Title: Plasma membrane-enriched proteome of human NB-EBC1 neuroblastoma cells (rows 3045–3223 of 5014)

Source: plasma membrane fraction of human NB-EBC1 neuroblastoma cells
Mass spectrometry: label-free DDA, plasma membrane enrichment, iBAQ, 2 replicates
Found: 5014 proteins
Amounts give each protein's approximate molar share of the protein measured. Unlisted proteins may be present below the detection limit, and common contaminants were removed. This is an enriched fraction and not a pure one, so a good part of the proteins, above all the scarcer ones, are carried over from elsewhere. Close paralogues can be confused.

Phosphatidylinositol 4-kinase type 2-beta (PI4K2B): 12 ppm, annotated in: cytoplasm and cytosol; Armadillo repeat-containing X-linked protein 2 (ARMCX2): 12 ppm, annotated in: mitochondrion; Phosphatidylinositol 5-phosphate 4-kinase type-2 beta (PIP4K2B): 12 ppm, annotated in: endoplasmic reticulum and cell membrane; Mechanosensitive cation channel TMEM63B (TMEM63B): 12 ppm, annotated in: cell membrane and endoplasmic reticulum; Beta-1,4-galactosyltransferase 5 (B4GALT5): 12 ppm, annotated in: Golgi; ADP-ribosylation factor GTPase-activating protein 1 (ARFGAP1): 12 ppm, annotated in: cytoplasm and Golgi; Cell division cycle protein 27 homolog (CDC27): 12 ppm, annotated in: nucleus and cytoplasm; Elongator complex protein 1 (ELP1): 12 ppm, annotated in: cytoplasm and nucleus; E3 ubiquitin-protein ligase RNF144A (RNF144A): 12 ppm, annotated in: cell membrane and cytoplasmic vesicle membrane; Dihydropyrimidinase-related protein 4 (DPYSL4): 12 ppm, annotated in: cytoplasm; Large ribosomal subunit protein bL28m (MRPL28): 12 ppm, annotated in: mitochondrion; Tsukushi (TSKU): 12 ppm, annotated in: secreted; Tubulin alpha-1C chain (TUBA1C): 12 ppm, annotated in: cytoplasm and cytoskeleton; Polyadenylate-binding protein 4 (PABPC4): 12 ppm, annotated in: cytoplasm.
WD repeat-containing protein 5 (WDR5): 12 ppm, annotated in: nucleus; Negative elongation factor B (NELFB): 12 ppm, annotated in: nucleus; Reticulon-4 receptor-like 2 (RTN4RL2): 12 ppm, annotated in: cell membrane and membrane raft; Transmembrane protein 94 (TMEM94): 12 ppm, annotated in: endoplasmic reticulum; Prostaglandin E synthase 2 (PTGES2): 12 ppm, annotated in: Golgi and cytoplasm; Tetratricopeptide repeat protein 13 (TTC13): 12 ppm; Cleavage and polyadenylation specificity factor subunit 7 (CPSF7): 12 ppm, annotated in: nucleus and cytoplasm; Metal transporter CNNM2 (CNNM2): 12 ppm, annotated in: cell membrane; Ubiquinol-cytochrome c reductase complex assembly factor 1 (UQCC1): 12 ppm, annotated in: mitochondrion and cytoplasmic vesicle; Transmembrane protein 65 (TMEM65): 12 ppm, annotated in: cell membrane and mitochondrion; Serine/threonine-protein kinase Nek9 (NEK9): 12 ppm, annotated in: cytoplasm and nucleus; Contactin-2 (CNTN2): 12 ppm, annotated in: cell membrane; Tether containing UBX domain for GLUT4 (ASPSCR1): 12 ppm, annotated in: endomembrane system and endoplasmic reticulum; Collagen alpha-1(VI) chain (COL6A1): 12 ppm, annotated in: secreted and extracellular space.
WD repeat-containing protein 54 (WDR54): 12 ppm, seen in 1 of 2, annotated in: vesicle and cytoplasm; Ubiquitin-associated protein 2-like (UBAP2L): 12 ppm, annotated in: nucleus and chromosome; UPF0488 protein C8orf33 (C8orf33): 12 ppm; Protein Njmu-R1 (C17orf75): 12 ppm, annotated in: Golgi and cytoplasmic vesicle; Probable rRNA-processing protein EBP2 (EBNA1BP2): 12 ppm, annotated in: nucleus and nucleolus; Mitochondrial inner membrane m-AAA protease component AFG3L2 (AFG3L2): 12 ppm, annotated in: mitochondrion; DNA ligase 3 (LIG3): 12 ppm, annotated in: mitochondrion and nucleus; Double-strand break repair protein MRE11 (MRE11): 12 ppm, annotated in: nucleus and chromosome; Queuosine 5'-phosphate N-glycosylase/hydrolase (QNG1): 12 ppm; Anoctamin-10 (ANO10): 12 ppm, annotated in: cell membrane; Methionine adenosyltransferase 2 subunit beta (MAT2B): 12 ppm; Peroxidasin homolog (PXDN): 12 ppm, annotated in: secreted and extracellular space; Anthrax toxin receptor 2 (ANTXR2): 12 ppm, seen in 1 of 2, annotated in: cell membrane and endoplasmic reticulum; RNA cytidine acetyltransferase (NAT10): 12 ppm, annotated in: nucleus and nucleolus.
Ceramide synthase 4 (CERS4): 12 ppm, annotated in: endoplasmic reticulum; ALK tyrosine kinase receptor (ALK): 12 ppm, annotated in: cell membrane; Meckelin (TMEM67): 12 ppm, annotated in: cell membrane and endoplasmic reticulum; Phostensin (PPP1R18): 12 ppm, seen in 1 of 2, annotated in: cytoplasm and cytoskeleton; Kin of IRRE-like protein 1 (KIRREL1): 11 ppm, annotated in: cell membrane; Katanin p80 WD40 repeat-containing subunit B1 (KATNB1): 11 ppm, annotated in: cytoplasm and cytoskeleton; Tumor necrosis factor receptor superfamily member 21 (TNFRSF21): 11 ppm, annotated in: cell membrane; Phosphoribosyl pyrophosphate synthase-associated protein 1 (PRPSAP1): 11 ppm; C-terminal-binding protein 1 (CTBP1): 11 ppm, annotated in: cytoplasm and nucleus; Ran-binding protein 6 (RANBP6): 11 ppm, annotated in: cytoplasm and nucleus; Alpha-ketoglutarate-dependent dioxygenase FTO (FTO): 11 ppm, annotated in: nucleus and cytoplasm; Activating signal cointegrator 1 complex subunit 3 (ASCC3): 11 ppm, annotated in: nucleus and cytoplasm; Proteasome adapter and scaffold protein ECM29 (ECPAS): 11 ppm, annotated in: endoplasmic reticulum and endosome; Ras GTPase-activating protein-binding protein 2 (G3BP2): 11 ppm, annotated in: cytoplasm and stress granule.
Peroxisomal acyl-coenzyme A oxidase 3 (ACOX3): 11 ppm, annotated in: peroxisome; Cullin-1 (CUL1): 11 ppm; Sodium- and chloride-dependent GABA transporter 3 (SLC6A11): 11 ppm, seen in 1 of 2, annotated in: cell membrane; COMM domain-containing protein 6 (COMMD6): 11 ppm, seen in 1 of 2, annotated in: nucleus and cytoplasm; Mothers against decapentaplegic homolog 2 (SMAD2): 11 ppm, annotated in: cytoplasm and nucleus; Protein shisa-4 (SHISA4): 11 ppm, seen in 1 of 2, annotated in: membrane; Interferon-induced protein with tetratricopeptide repeats 5 (IFIT5): 11 ppm, annotated in: cell projection and ruffle membrane; Unconventional myosin-Va (MYO5A): 11 ppm; SH2 domain-containing adapter protein D (SHD): 11 ppm; Glutamate-rich WD repeat-containing protein 1 (GRWD1): 11 ppm, annotated in: nucleus and nucleolus; Pre-mRNA-splicing factor SYF2 (SYF2): 11 ppm, annotated in: nucleus; Putative DENN domain-containing protein 10 B (DENND10P1/DENND10): 11 ppm, annotated in: late endosome; Dickkopf-related protein 3 (DKK3): 11 ppm, annotated in: secreted; Syndetin (VPS50): 11 ppm, annotated in: recycling endosome and membrane.
5'-3' exoribonuclease 2 (XRN2): 11 ppm, annotated in: nucleus and nucleolus; Ubiquitin-associated domain-containing protein 1 (UBAC1): 11 ppm, annotated in: cytoplasm; Protein FAM98A (FAM98A): 11 ppm; Nuclear pore complex protein Nup107 (NUP107): 11 ppm, annotated in: nucleus and nuclear pore complex; Phosphoacetylglucosamine mutase (PGM3): 11 ppm, seen in 1 of 2; Mpv17-like protein 2 (MPV17L2): 11 ppm, seen in 1 of 2, annotated in: membrane and mitochondrion; Heterogeneous nuclear ribonucleoprotein U-like protein 2 (HNRNPUL2): 11 ppm, annotated in: nucleus; Eukaryotic translation initiation factor 3 subunit H (EIF3H): 11 ppm, annotated in: cytoplasm; Arylsulfatase A (ARSA): 11 ppm, annotated in: endoplasmic reticulum and lysosome; Serine/threonine-protein kinase MRCK alpha (CDC42BPA): 11 ppm, annotated in: cytoplasm and cell projection; CCAAT/enhancer-binding protein zeta (CEBPZ): 11 ppm, annotated in: nucleus; Rab-like protein 6 (RABL6): 11 ppm, annotated in: cytoplasm and nucleus; Ubiquitin carboxyl-terminal hydrolase 19 (USP19): 11 ppm, annotated in: endoplasmic reticulum; F-box/LRR-repeat protein 20 (FBXL20): 11 ppm, annotated in: cytoplasm.
ATP-binding cassette sub-family F member 2 (ABCF2): 11 ppm; Golgin subfamily A member 2 (GOLGA2): 11 ppm, annotated in: Golgi and endoplasmic reticulum; Solute carrier family 2, facilitated glucose transporter member 10 (SLC2A10): 11 ppm, seen in 1 of 2, annotated in: endomembrane system and cytoplasm; U4/U6 small nuclear ribonucleoprotein Prp4 (PRPF4): 11 ppm, annotated in: nucleus; Heat shock-related 70 kDa protein 2 (HSPA2): 11 ppm, annotated in: cytoplasm and cytoskeleton; Transmembrane protein 169 (TMEM169): 11 ppm, annotated in: membrane; Talin-2 (TLN2): 11 ppm, annotated in: cytoplasm and cell junction; Ubiquilin-4 (UBQLN4): 11 ppm, annotated in: nucleus and cytoplasm; 26S proteasome non-ATPase regulatory subunit 9 (PSMD9): 11 ppm, seen in 1 of 2; Rap1 GTPase-activating protein 2 (RAP1GAP2): 11 ppm, annotated in: cytoplasm and perinuclear region; Ubiquitin carboxyl-terminal hydrolase 22 (USP22): 11 ppm, annotated in: nucleus and cytoplasm; Probable ATP-dependent RNA helicase DDX6 (DDX6): 11 ppm, annotated in: cytoplasm and p-body; Dr1-associated corepressor (DRAP1): 11 ppm, annotated in: nucleus; RNA-binding protein FXR2 (FXR2): 11 ppm, annotated in: cytoplasm and cytoplasmic ribonucleoprotein granule.
Protein-S-isoprenylcysteine O-methyltransferase (ICMT): 11 ppm, seen in 1 of 2, annotated in: endoplasmic reticulum; YTH domain-containing family protein 2 (YTHDF2): 11 ppm, annotated in: cytoplasm and cytosol; PRKCA-binding protein (PICK1): 11 ppm, seen in 1 of 2, annotated in: cytoplasm and perinuclear region; U3 small nucleolar ribonucleoprotein protein IMP3 (IMP3): 11 ppm, seen in 1 of 2, annotated in: nucleus and nucleolus; Ubiquitin carboxyl-terminal hydrolase MINDY-2 (MINDY2): 11 ppm; Progesterone-induced-blocking factor 1 (PIBF1): 11 ppm, annotated in: cytoplasm and cytoskeleton; Coiled-coil domain-containing protein 124 (CCDC124): 11 ppm, annotated in: cytoplasm and cytoskeleton; Integrin alpha-3 (ITGA3): 11 ppm, annotated in: cell membrane and cell projection; Ribosome-binding protein 1 (RRBP1): 11 ppm, annotated in: endoplasmic reticulum; Disintegrin and metalloproteinase domain-containing protein 9 (ADAM9): 11 ppm, annotated in: cell membrane and secreted; Sodium-dependent neutral amino acid transporter SLC6A17 (SLC6A17): 11 ppm, annotated in: cytoplasmic vesicle and secretory vesicle; Rho-related GTP-binding protein RhoU (RHOU): 11 ppm, seen in 1 of 2, annotated in: cell membrane and Golgi; MAP7 domain-containing protein 1 (MAP7D1): 11 ppm, annotated in: cytoplasm and cytoskeleton; Lysosomal cobalamin transporter ABCD4 (ABCD4): 11 ppm, annotated in: endoplasmic reticulum and lysosome.
Triokinase/FMN cyclase (TKFC): 11 ppm; DCN1-like protein 3 (DCUN1D3): 11 ppm, annotated in: cell membrane and cytoplasm; Protein FAM241B (FAM241B): 11 ppm, seen in 1 of 2, annotated in: membrane; Glutathione S-transferase omega-1 (GSTO1): 11 ppm, annotated in: cytoplasm and cytosol; ABC-type oligopeptide transporter ABCB9 (ABCB9): 11 ppm, annotated in: lysosome; Prolyl 3-hydroxylase OGFOD1 (OGFOD1): 11 ppm, annotated in: cytoplasm and nucleus; Calpain-1 catalytic subunit (CAPN1): 11 ppm, annotated in: cytoplasm and cell membrane; Serine/threonine-protein phosphatase 6 regulatory subunit 1 (PPP6R1): 11 ppm, annotated in: cytoplasm; Dynactin subunit 4 (DCTN4): 11 ppm, annotated in: cytoplasm and cytoskeleton; Plexin-A3 (PLXNA3): 11 ppm, annotated in: cell membrane; C1GALT1-specific chaperone 1 (C1GALT1C1): 11 ppm, annotated in: membrane; Guanine nucleotide exchange factor DBS (MCF2L): 11 ppm, annotated in: cytoplasm and cell membrane; Partitioning defective 3 homolog (PARD3): 11 ppm, annotated in: cytoplasm and endomembrane system; Palmitoyltransferase ZDHHC13 (ZDHHC13): 11 ppm, annotated in: Golgi and cytoplasmic vesicle membrane.
DNA-directed RNA polymerase II subunit RPB3 (POLR2C): 11 ppm, annotated in: nucleus; 1-phosphatidylinositol 4,5-bisphosphate phosphodiesterase delta-1 (PLCD1): 11 ppm; Plastin-3 (PLS3): 11 ppm, annotated in: cytoplasm; Syndecan-3 (SDC3): 11 ppm, seen in 1 of 2, annotated in: cell membrane; DNA replication licensing factor MCM6 (MCM6): 11 ppm, annotated in: nucleus and chromosome; Membrane-associated guanylate kinase, WW and PDZ domain-containing protein 3 (MAGI3): 11 ppm, annotated in: cell membrane and cell junction; Carbohydrate sulfotransferase 12 (CHST12): 11 ppm, annotated in: Golgi; Type 2 lactosamine alpha-2,3-sialyltransferase (ST3GAL6): 11 ppm, annotated in: Golgi; SEC23-interacting protein (SEC23IP): 11 ppm, annotated in: cytoplasmic vesicle and copii-coated vesicle membrane; mRNA export factor RAE1 (RAE1): 10 ppm, seen in 1 of 2, annotated in: cytoplasm and nucleus; DNA-directed RNA polymerase II subunit RPB9 (POLR2I): 10 ppm, seen in 1 of 2, annotated in: nucleus and nucleolus; CMP-sialic acid transporter (SLC35A1): 10 ppm, seen in 1 of 2, annotated in: Golgi; Dihydrolipoyllysine-residue acetyltransferase component of pyruvate dehydrogenase complex, mitochondrial (DLAT): 10 ppm, annotated in: mitochondrion; Serine/threonine-protein kinase TAO1 (TAOK1): 10 ppm, annotated in: cytoplasm.
Charged multivesicular body protein 4a (CHMP4A): 10 ppm, seen in 1 of 2, annotated in: cytoplasmic vesicle membrane and late endosome membrane; Tubulin-specific chaperone C (TBCC): 10 ppm, annotated in: cytoplasm; Coiled-coil domain-containing protein 93 (CCDC93): 10 ppm, seen in 1 of 2, annotated in: early endosome; Dynamin-1 (DNM1): 10 ppm, annotated in: cell membrane and membrane; G2/mitotic-specific cyclin-B1 (CCNB1): 10 ppm, annotated in: cytoplasm and nucleus; Exosome complex component RRP40 (EXOSC3): 10 ppm, annotated in: cytoplasm and nucleus; Ribosomal RNA-processing protein 7 homolog A (RRP7A): 10 ppm, seen in 1 of 2, annotated in: nucleus and nucleolus; Potassium voltage-gated channel subfamily KQT member 2 (KCNQ2): 10 ppm, annotated in: cell membrane; Striatin-4 (STRN4): 10 ppm, annotated in: cytoplasm; IQ motif and SEC7 domain-containing protein 1 (IQSEC1): 10 ppm, annotated in: cytoplasm and nucleus; Cellular retinoic acid-binding protein 2 (CRABP2): 10 ppm, seen in 1 of 2, annotated in: cytoplasm and endoplasmic reticulum; GDP-fucose protein O-fucosyltransferase 2 (POFUT2): 10 ppm, annotated in: endoplasmic reticulum and Golgi; WW domain-binding protein 2 (WBP2): 10 ppm, seen in 1 of 2, annotated in: cytoplasm and nucleus; Sorcin (SRI): 10 ppm, seen in 1 of 2, annotated in: cytoplasm and sarcoplasmic reticulum membrane.
Heat shock 70 kDa protein 12A (HSPA12A): 10 ppm, annotated in: cytoplasm and nucleus; STAM-binding protein (STAMBP): 10 ppm, seen in 1 of 2, annotated in: nucleus and membrane; Protein bicaudal D homolog 1 (BICD1): 10 ppm, annotated in: Golgi; Disintegrin and metalloproteinase domain-containing protein 15 (ADAM15): 10 ppm, annotated in: endomembrane system and cell junction; Plasma membrane calcium-transporting ATPase 2 (ATP2B2): 10 ppm, annotated in: cell membrane and synapse; Protein AATF (AATF): 10 ppm, annotated in: nucleus and nucleolus; CCR4-NOT transcription complex subunit 6-like (CNOT6L): 10 ppm, seen in 1 of 2, annotated in: cytoplasm and nucleus; N-acetyltaurine hydrolase (PTER): 10 ppm, annotated in: cytoplasm and cytosol; Transient receptor potential cation channel subfamily M member 4 (TRPM4): 10 ppm, annotated in: cell membrane and endoplasmic reticulum; Na(+)/H(+) exchange regulatory cofactor NHE-RF1 (NHERF1): 10 ppm, annotated in: cytoplasm and apical cell membrane; WD repeat-containing protein 41 (WDR41): 10 ppm, annotated in: cytoplasm; Mitochondrial potassium channel (CCDC51): 10 ppm, annotated in: mitochondrion; Methylosome subunit pICln (CLNS1A): 10 ppm, seen in 1 of 2, annotated in: cytoplasm and cytosol; Mortality factor 4-like protein 1 (MORF4L1): 10 ppm, annotated in: nucleus.
Calcium and integrin-binding protein 1 (CIB1): 10 ppm, annotated in: membrane and cell membrane; Vesicle transport protein SEC20 (BNIP1): 10 ppm, seen in 1 of 2, annotated in: endoplasmic reticulum and mitochondrion; E3 ubiquitin-protein ligase RNF126 (RNF126): 10 ppm, seen in 1 of 2, annotated in: cytoplasm and nucleus; U3 small nucleolar RNA-interacting protein 2 (RRP9): 10 ppm, annotated in: nucleus and nucleolus; Lysine-specific histone demethylase 1A (KDM1A): 10 ppm, annotated in: nucleus and chromosome; Galectin-related protein (LGALSL): 10 ppm, seen in 1 of 2; Cadherin-4 (CDH4): 10 ppm, annotated in: cell membrane; Ubiquitin carboxyl-terminal hydrolase 7 (USP7): 10 ppm, annotated in: nucleus and cytoplasm; DNA excision repair protein ERCC-1 (ERCC1): 10 ppm, annotated in: nucleus and cytoplasm; DNA ligase 1 (LIG1): 10 ppm, annotated in: nucleus; Gem-associated protein 2 (GEMIN2): 10 ppm, annotated in: nucleus and gem.